FBXO21 (F-box only protein 21) in Homo sapiens [O94952]

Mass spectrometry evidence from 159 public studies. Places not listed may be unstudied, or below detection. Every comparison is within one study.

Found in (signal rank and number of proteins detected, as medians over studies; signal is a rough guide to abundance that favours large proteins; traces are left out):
iPSC-derived dopaminergic neurons  rank 880 of 8800 (1 study)
LM2 cells  rank 2200 of 7100 (1 study)
cortical organoids  rank 2100 of 4900 (3 studies, 1300 to 3300)
kidney tubulointerstitium  rank 2700 of 6800 (1 study)
hippocampus  rank 2600 of 5300 (1 study)
perirhinal cortex  rank 2800 of 4900 (1 study)
CA1 region of hippocampus  rank 3000 of 5300 (1 study)
VCaP cells  rank 3500 of 7100 (1 study)
A549 cells (Homo sapiens with Simian adenovirus Y25 with Severe acute respiratory syndrome coronavirus 2)  rank 3300 of 6400 (1 study)
myocardium  rank 3300 of 6000 (1 study)
K029A cells  rank 3500 of 6300 (1 study)
hippocampal graft (Homo sapiens with Mus musculus)  rank 3800 of 7600 (1 study)
NT2-D1 cells  rank 3100 of 4800 (1 study)
dentate gyrus  rank 3100 of 4900 (1 study)
MEL202 R625G-DEG cells  rank 4000 of 7900 (1 study)
A673 cells  rank 3700 of 6300 (1 study)
testis  rank 3500 of 5700 (1 study)
trophectoderm-like cells  rank 4300 of 8600 (1 study)
KM12 cells  rank 3400 of 5500 (2 studies, 2600 to 4200)
SW620 cells  rank 4100 of 7200 (1 study)
Jurkat cells  rank 4200 of 7500 (5 studies, 3500 to 4300)
IMR-90 cells  rank 4200 of 7500 (1 study)
NCI-H660 cells  rank 4700 of 9500 (1 study)
intestinal epithelial cell monolayers  rank 3600 of 5500 (1 study)
differentiated neural progenitor cells  rank 3800 of 5900 (1 study)
sperm  rank 4100 of 6800 (2 studies, 3400 to 4800)
DU145 cells  rank 3800 of 6000 (1 study)
OCI-Ly1 cells  rank 4400 of 7900 (1 study)
iPSC-derived astrocytes (Homo sapiens with JC polyomavirus)  rank 4300 of 7600 (1 study)
MCF-7 cells  rank 4300 of 7300 (10 studies, middle half 3800 to 5000)
iPSC-derived neuronal cells  rank 4400 of 7600 (1 study)
LNCaP cells  rank 4800 of 8800 (1 study)
A549 cells  rank 4400 of 7500 (12 studies, middle half 3800 to 4700)
SCaBER cells  rank 3700 of 5400 (1 study)
U2OS cells  rank 4800 of 8700 (3 studies, 3700 to 6500)
HAP1 cells  rank 4400 of 7300 (4 studies, 3600 to 6400)
A549-ACE2 cells (Homo sapiens with Severe acute respiratory syndrome coronavirus 2)  rank 3900 of 5700 (1 study)
PC-3 cells  rank 4500 of 7500 (5 studies, 2500 to 5000)
A549-ACE2 cells  rank 3900 of 5700 (1 study)
HMC3 cells  rank 4700 of 8200 (1 study)
A549 cells (Homo sapiens with Influenza A virus)  rank 4900 of 8800 (2 studies, 4800 to 5000)
induced neurons  rank 4500 of 7600 (3 studies, 3800 to 5900)
iPSC-derived midbrain dopaminergic neurons  rank 4300 of 6800 (2 studies, 4200 to 4300)
cerebral organoids  rank 4600 of 7800 (1 study)
HEK293T cells  rank 4500 of 7500 (10 studies, middle half 3800 to 5200)
Flp-In 293 cells  rank 4600 of 7700 (1 study)
Hep3B2.1-7 cells  rank 4300 of 6600 (1 study)
OECM-1 cells  rank 4300 of 6700 (1 study)
induced pluripotent stem cells  rank 4700 of 7900 (10 studies, middle half 4300 to 5100)
prefrontal cortex  rank 4900 of 8500 (1 study)
T47D cells  rank 4500 of 6900 (1 study)
HaCaT cells  rank 5100 of 9000 (2 studies, 5000 to 5300)
A375 cells  rank 4700 of 7500 (2 studies, 3700 to 5700)
SNU-423 cells  rank 4400 of 6600 (1 study)
kidney cortex  rank 4300 of 6200 (1 study)
patient-derived tumoroids  rank 4500 of 6600 (1 study)
iPSC-derived neurons  rank 5000 of 8200 (2 studies, 4300 to 5600)
RKO cells  rank 4700 of 7200 (2 studies, 4400 to 5000)
BT-474 cells  rank 4900 of 8000 (2 studies, 4100 to 5800)
SNU-C5 cells (Homo sapiens with Escherichia coli)  rank 5300 of 9100 (1 study)
SNU-C5 cells  rank 5000 of 8000 (1 study)
iPSC-derived neural cells  rank 5100 of 8300 (1 study)
SH-SY5Y cells  rank 5400 of 9400 (4 studies, 4200 to 6100)
MDA-MB-231 cells  rank 5400 of 9300 (4 studies, 2600 to 6500)
HCT116 cells  rank 5100 of 8300 (7 studies, 3700 to 5700)
medulloblastoma  rank 4900 of 7700 (2 studies, 4500 to 5400)
MFM223 and MDA-MB-231 cells  rank 4700 of 6900 (1 study)
embryoid bodies  rank 4800 of 7200 (1 study)
cultured cancer cells  rank 5200 of 8300 (1 study)
COR-L24 cells  rank 5300 of 8500 (1 study)
HT-1080 cells  rank 5400 of 8900 (1 study)
ovarian tumor  rank 5500 of 8900 (1 study)
SaOS-2 cells  rank 4900 of 7000 (1 study)
GAMG cells  rank 5000 of 7400 (1 study)
HMy2.C1R cells  rank 5100 of 7700 (1 study)
T-ALL cells  rank 5100 of 7500 (1 study)
Merkel cell carcinoma xenograft tumor (Homo sapiens with Mus musculus)  rank 6100 of 11000 (1 study)
HEK293 cells  rank 5500 of 8700 (7 studies, 4500 to 7600)
DLD-1 cells  rank 5800 of 9300 (2 studies, 5400 to 6200)
embryonic stem cells  rank 5700 of 8900 (3 studies, 4900 to 5700)
medulloblastoma tumor  rank 5500 of 8300 (1 study)
HUVEC  rank 5700 of 8900 (2 studies, 5600 to 5800)
TT cells  rank 5400 of 8100 (1 study)
lung  rank 6000 of 9800 (2 studies, 5400 to 6600)
MDA-MB-468 cells  rank 6400 of 11000 (1 study)
LS1034 cells  rank 5500 of 7900 (1 study)
T-REx-293 cells  rank 5900 of 8900 (1 study)
iPSC-derived cardiomyocytes  rank 6600 of 11000 (1 study)
kidney tubular epithelial cells  rank 6000 of 9200 (1 study)
SW1463 cells  rank 5900 of 8600 (1 study)
lymphoma cell lines  rank 6100 of 9100 (1 study)
SW480 cells  rank 5900 of 8500 (1 study)
LS180 cells  rank 6800 of 11000 (1 study)
SK-MEL-28 cells  rank 6800 of 11000 (1 study)
HT-29 cells  rank 6200 of 9100 (3 studies, 4100 to 6700)

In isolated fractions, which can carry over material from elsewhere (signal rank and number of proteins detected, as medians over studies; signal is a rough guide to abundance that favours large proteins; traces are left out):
Jurkat cells, extracellular vesicles  rank 550 of 3600 (1 study)

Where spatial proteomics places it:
cytosol  iNeurons, A549 cells

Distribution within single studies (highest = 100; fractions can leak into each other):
MCF7 cells 100, LCC2 cells 99, HCC1187 cells 74, HCC1937 cells 65, down to SK-BR-3 cells 55
MCF7 cells 100, T47D cells 79, CAL-51 cells 74, HCC38 cells 65, down to BT-20 cells 55
fractions of neural stem cells: cytosol 100, whole 90, nucleus 46

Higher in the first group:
human clear cell renal cell carcinoma (ccRCC) cell line cells | STBD1 siRNA knockdown vs control siRNA | 1.8-fold (n=3)
10-week cortical organoids differentiated from human induced pluripotent stem cells vs human induced pluripotent stem cells (UCLiOO017-A-1 line) | cortical organoids (IDMA medium) vs undifferentiated iPSCs | 3-fold (n=3)
10-week cortical organoids differentiated from human induced pluripotent stem cells vs human induced pluripotent stem cells (UCLiOO017-A-1 line) | cortical organoids (BrainPhys medium) vs undifferentiated iPSCs | 1.7-fold (n=3)
cultured human cells | covalent PIN1 inhibitor CL41 vs DMSO | 1.3-fold (n=2)
cultured human cells | covalent PIN1 inhibitor CL71 vs DMSO | 1.4-fold (n=2)
embryoid bodies differentiated from human hi12 iPSCs vs human hi12 induced pluripotent stem cells | embryoid bodies vs iPSCs | 1.3-fold (n=3)
human HCT116 cells | indisulam (24 h) vs DMSO | 1.6-fold (n=6)
human HEK293T cells | MLN4924 (2 µM, 24 h) vs DMSO | 3.1-fold (n=3)
human KOLF2.1J iPSCs differentiated into neurons in culture | day 21 of neuronal differentiation vs undifferentiated iPSCs | 1.5-fold (n=5)
human NCI-H510 small cell lung cancer cells with doxycycline-inducible ONECUT2 | ONECUT2 induction with doxycycline vs uninduced | 1.6-fold (n=4)
human PC3 prostate cancer cells vs human RWPE-1 benign prostate epithelial cells | PC3 prostate cancer cells vs benign RWPE-1 cells, both in MEM | 2.1-fold (n=3)
human RPE1 cells arrested in G1 with palbociclib | palbociclib alone (enlarged) vs palbociclib plus Torin1 for 6 days | 1.4-fold (n=3)
human RPE1 cells arrested in G1 with palbociclib | enlarged cells vs contact-inhibited cells, both in palbociclib for 6 days | 1.4-fold (n=3)
tissue-engineered human veins | reconditioning with whole blood vs decellularized | 1.6-fold (n=15)

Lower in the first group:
human DU145 prostate cancer cells | GC7 vs untreated | 1.8-fold (n=3)
laser-microdissected epithelial cells from human fallopian tube lesions and high-grade serous carcinoma | invasive carcinoma vs FOXJ1-negative epithelium | 1.9-fold (n=6)
human HEK293 cells | BI03058451 (1 µM, 24 h) vs DMSO | 1.7-fold (n=3)
human HEK293 cells | cycloheximide (100 µg/ml, 24 h) vs DMSO | 1.9-fold (n=3)
human HEK293 cells | CC-885 (1 µM, 24 h) vs DMSO | 1.8-fold (n=3)
human HEK293T cells | chronic heat stress 39 °C for 1 day vs 37 °C, Hsp90α knockout | 2.6-fold (n=3)
human HEK293T cells | chronic heat stress 39 °C for 4 days vs 37 °C, Hsp90α knockout | 1.8-fold (n=3)
human HEK293T cells | DMAC1 knockout vs wild type | 1.9-fold (n=3)
human hiPSC-derived Ngn2-induced neurons vs human hiPSCs | Ngn2-induced neurons (18 days) vs hiPSCs | 2.2-fold (n=2)
H9 human embryonic stem cells differentiating into induced neurons by NGN2 induction | day 2 vs day 0 of neuronal differentiation | 1.4-fold (n=2)
H9 human embryonic stem cells differentiating into induced neurons by NGN2 induction | day 4 vs day 0 of neuronal differentiation | 1.7-fold (n=2)
H9 human embryonic stem cells differentiating into induced neurons by NGN2 induction | day 6 vs day 0 of neuronal differentiation | 1.5-fold (n=2)
H9 human embryonic stem cells differentiating into induced neurons by NGN2 induction | day 8 vs day 0 of neuronal differentiation | 1.6-fold (n=2); this study has 2 more such comparisons
human KOLF2.1J iPSCs differentiated into neurons in culture | day 7 of neuronal differentiation vs undifferentiated iPSCs | 1.6-fold (n=5)
human KOLF2.1J iPSCs differentiated into neurons in culture | day 10 of neuronal differentiation vs undifferentiated iPSCs | 1.5-fold (n=5)
human Ff-I01 iPSCs differentiated into hepatocyte-like cells in 2D culture | day 4 of differentiation vs day 0 iPSCs | 2.6-fold (n=2)
human Ff-I01 iPSCs differentiated into hepatocyte-like cells in 2D culture | day 7 of differentiation vs day 0 iPSCs | 2.6-fold (n=3)
human Ff-I01 iPSCs differentiated into hepatocyte-like cells in 2D culture | day 9 of differentiation vs day 0 iPSCs | 2-fold (n=3)
human Ff-I01 iPSCs differentiated into hepatocyte-like cells in 2D culture | day 11 of differentiation vs day 0 iPSCs | 3.4-fold (n=3); this study has 3 more such comparisons
human LNCaP cells grown in charcoal-stripped serum medium | 10 nM R1881 vs ethanol vehicle | 1.5-fold (n=3)
human LNCaP cells | compound T (48 h) vs DMSO | 2.2-fold (n=3)
human LX2 hepatic stellate cells | A-83-01 vs no inhibitor, both with TGFb | 1.8-fold (n=3)
human MM.1S multiple myeloma cells | E14 (1 µM, 18 h) vs DMSO | 1.9-fold (n=4)
human PaTu-8902 pancreatic cancer cells | 500 nM brequinar (7 days) vs DMSO | 1.4-fold (n=3)
human PaTu-8902 pancreatic cancer cells | 5 uM brequinar (7 days) vs DMSO | 1.4-fold (n=3)
human PC3 cells | compound T (48 h) vs DMSO | 1.8-fold (n=3)
primary human retinal endothelial cells | miR-143 mimic vs scrambled control miRNA | 1.6-fold (n=4)
human SK-N-BE2 neuroblastoma cells expressing Cas9 | MPP8 knockout vs non-targeting control | quantified only in NTC control (n=3)
human U251 glioblastoma cells under continuous temozolomide treatment | temozolomide for 6 days vs untreated | 2.1-fold (n=5)
human U251 glioblastoma cells under continuous temozolomide treatment | temozolomide for 10 days vs untreated | 1.7-fold (n=5)

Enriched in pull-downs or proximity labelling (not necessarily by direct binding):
anti-AGT immunoprecipitates from human HEK293 cells | AGT-Mi-expressing cells vs untransfected cells, anti-AGT pull-down | 3.9-fold (n=3)
Af1521 macrodomain pull-downs from human HEK293T cells expressing YFP-PARP14 vs empty control-bead pull-downs from human HEK293T cells expressing YFP-PARP14 | Af1521 beads vs empty beads, with wild-type PARP14 expressed | quantified only in WT Af1521 (n=5, technical repeats)
anti-HA pull-downs from human MCF-10A cells | HA-PEAK3 pull-down vs empty vector pull-down, no EGF | quantified only in PEAK3 no EGF (n=3)

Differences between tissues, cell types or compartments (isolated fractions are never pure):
laser-microdissected epithelial cells from human fallopian tube lesions and high-grade serous carcinoma | FOXJ1-positive vs FOXJ1-negative epithelium | 1.7-fold lower (n=25)
human neural stem cells | nucleus vs whole cell input | 1.8-fold lower (n=4)
human neural stem cells | nucleus vs cytosol | 2.1-fold lower (n=4)